Title: Rhodotorula toruloides Multifunctional beta-oxidation protein (RHTO_06581)

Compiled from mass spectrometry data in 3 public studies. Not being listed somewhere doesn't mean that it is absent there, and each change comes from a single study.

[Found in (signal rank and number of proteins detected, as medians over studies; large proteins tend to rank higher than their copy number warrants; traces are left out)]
- cultured cells	rank 470 of 2800 (3 studies, 260 to 600)

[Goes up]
- Rhodotorula toruloides CBS 14 cells grown in batch bioreactor cultures under nitrogen limitation | xylose vs glucose as sole carbon source | 1.9× (n=3)
- Rhodotorula toruloides cells grown on xylose in batch bioreactors | 120 h stationary phase vs 48 h exponential phase | 1.9× (n=3)
- Rhodotorula toruloides cells grown on xylose in batch bioreactors | 168 h late stationary phase vs 48 h exponential phase | 2.2× (n=3)
- Rhodotorula toruloides CCT 7815 cells grown in batch bioreactors in chemically defined mineral medium | xylose vs glucose as carbon source, exponential phase | 3.2× (n=2)

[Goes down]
- Rhodotorula toruloides cells grown on xylose in batch bioreactors | adapted strain with 20 mmol/L H2O2 (171 h) vs parental strain without H2O2 (168 h), both in late stationary phase | 2.5× (n=3)